Title: Methyl-accepting chemotaxis protein I (tsr), Escherichia coli [P02942]

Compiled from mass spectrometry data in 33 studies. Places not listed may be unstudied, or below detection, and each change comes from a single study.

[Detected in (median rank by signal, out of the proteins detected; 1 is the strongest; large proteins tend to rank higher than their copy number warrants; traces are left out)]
- cultured cells | no. 430 of 1800 (27 studies, middle half 230 to 880)
- biofilm | no. 790 of 2100 (2 studies, 620 to 960)

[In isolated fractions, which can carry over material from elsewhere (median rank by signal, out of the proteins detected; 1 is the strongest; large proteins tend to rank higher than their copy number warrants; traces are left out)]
- cultured cells, inclusion bodies | no. 200 of 1100 (1 study)

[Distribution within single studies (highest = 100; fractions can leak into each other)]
- fractions of cultured cells: membrane vesicles, gradient fraction 4 100, membrane vesicles, gradient fraction 5 96, membrane vesicles, gradient fraction 6 85, membrane vesicles, gradient fraction 3 79, down to membrane vesicles, gradient fraction 2 52

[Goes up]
- biofilms of Escherichia coli strain Ec775 | TMN vs water control | 1.5× (n=4)
- Escherichia coli W3110 Δrha cells carrying a rhamnose-inducible expression vector, grown in LB | periplasmic hGH production (DsbA signal peptide) vs empty vector | 1.9× (n=3)
- Escherichia coli W3110 Δrha cells carrying a rhamnose-inducible expression vector, grown in LB | periplasmic hGH production (Hbp signal peptide) vs empty vector | 2.2× (n=3)
- Escherichia coli W3110 Δrha cells carrying a rhamnose-inducible expression vector, grown in LB | periplasmic hGH production (OmpA signal peptide) vs empty vector | 1.5× (n=3)
- Escherichia coli K-12 MG1655 cells grown in Gutnick minimal medium and nitrogen-starved for 24 h | hfq deletion vs wild type | 6.1× (n=3)
- Escherichia coli ATCC 25922 grown to early stationary phase in Mueller-Hinton broth | nitroxoline-resistant mutant M7 vs wild type | 3.4× (n=4)
- Escherichia coli BW25113 cells grown anaerobically in LB with nitrate | mnmA deletion vs wild type | 2.7× (n=3)
- Escherichia coli BW25113 cells grown in M9 minimal medium | argR deletion vs wild type, both in glucose plus casamino acids | quantified only in argR CAA (n=3)
- Escherichia coli BW25113 cells grown in M9 minimal medium | glucose plus casamino acids vs glucose only, argR deletion | 16× (n=3)

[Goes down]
- Escherichia coli K-12 cells growing in LB | 90 min outgrowth vs stationary phase (0 min) | 1.8× (n=2)
- Escherichia coli K-12 cultures | reduced CM-AMP1 (sub-lethal) vs untreated | 480× (n=5)
- Escherichia coli ATCC 25922 grown to early stationary phase in Mueller-Hinton broth | nitroxoline-resistant mutant M1 vs wild type | quantified only in wild type (n=4)
- Escherichia coli ATCC 25922 grown to early stationary phase in Mueller-Hinton broth | nitroxoline-resistant mutant M10 vs wild type | 4.1× (n=4)
- Escherichia coli BW25113 cells grown anaerobically in LB with nitrate | tusA deletion vs wild type | quantified only in wild type (n=3)
- Escherichia coli BW25113 cells grown in Mueller Hinton broth, exponential phase | tolC ybjP double deletion vs wild type, exponential phase | 100× (n=3)
- Escherichia coli BW25113 cells grown in Mueller Hinton broth, stationary phase | tolC ybjP double deletion vs wild type, stationary phase | quantified only in WT stationary (n=3)
- Escherichia coli K-12 MG1655 cells in late stationary phase LB culture | tsp deletion vs wild type | 6.5× (n=3)